Mouse lung polar metabolites 4 h after bilateral renal ischemia versus sham surgery (positive-ion LC-MS)

Adult male C57BL/6 mice had both renal pedicles clamped for 22 minutes to cause ischemic acute kidney injury, and lungs were collected 4 hours later. Sham controls received the same laparotomy without clamping. Kidney injury is known to raise circulating cytokines and trigger inflammation in the lung.

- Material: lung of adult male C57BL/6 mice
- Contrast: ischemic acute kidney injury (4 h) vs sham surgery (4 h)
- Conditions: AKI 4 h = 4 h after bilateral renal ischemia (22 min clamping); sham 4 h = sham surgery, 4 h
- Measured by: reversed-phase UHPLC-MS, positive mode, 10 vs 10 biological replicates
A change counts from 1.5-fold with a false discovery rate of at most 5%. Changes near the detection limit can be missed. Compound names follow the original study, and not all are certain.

Of 79 compounds tested, 3 were higher and 2 lower in “AKI 4 h” than in “sham 4 h”.

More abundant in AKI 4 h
Name	Fold	Replicates agreeing
Creatinine	2.1×	10/10
Homocarnosine	1.8×	10/10
Tryptophan	1.7×	10/10

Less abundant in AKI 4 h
Name	Fold	Replicates agreeing
gamma-Glutamylalanine	1.8×	10/10
O-Phosphoserine	1.5×	9/10

The rise in creatinine reflects its reduced clearance by the injured kidneys; because the lungs were not perfused, blood in the tissue likely contributes. Homocarnosine and tryptophan are also higher.